Title: SCO1569 – Oxidoreductase in Streptomyces coelicolor

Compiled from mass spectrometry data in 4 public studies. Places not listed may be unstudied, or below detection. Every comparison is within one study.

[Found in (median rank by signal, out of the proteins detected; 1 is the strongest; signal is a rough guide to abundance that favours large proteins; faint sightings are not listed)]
* cultured cells	#1100 of 1900 (4 studies, 850 to 1300)

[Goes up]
* Streptomyces coelicolor colonies grown on SFM agar | strain 2H1I vs wild type | 1.9x (n=3)
* Streptomyces coelicolor colonies grown on SFM agar | strain 9H1A vs wild type | 2.2x (n=3)